**LOC_Os03g08860 – FH protein interacting protein FIP1, putative, expressed, Oryza sativa**

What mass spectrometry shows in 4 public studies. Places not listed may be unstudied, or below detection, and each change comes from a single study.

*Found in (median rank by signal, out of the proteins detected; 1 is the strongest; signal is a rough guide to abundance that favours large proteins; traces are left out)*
leaf  rank 1400 of 2900 (3 studies, 770 to 3200)
shoot (Oryza sativa with Rhizoctonia solani)  rank 3000 of 4300 (1 study)
shoot  rank 3000 of 4300 (1 study)